Title: Bacteroides thetaiotaomicron Ferritin (EC 1.16.3.2) (BT_1107)

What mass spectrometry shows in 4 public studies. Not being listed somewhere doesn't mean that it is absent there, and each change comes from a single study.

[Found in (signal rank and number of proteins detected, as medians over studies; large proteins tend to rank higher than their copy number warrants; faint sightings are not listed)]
• cultured cells: #98 of 1900 (4 studies, 89 to 180)
• cultured cells (Bacteroides thetaiotaomicron with Agathobacter rectalis): #160 of 2000 (1 study)

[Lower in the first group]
• soy protein vs glucose as sole carbon source, in Bacteroides thetaiotaomicron VPI-5482 cultures in minimal medium: 1.9-fold (n=3)
• BT1221 (G6PDH) deletion vs wild type, in whole cells of Bacteroides thetaiotaomicron VPI-5482: 1.7-fold (n=6)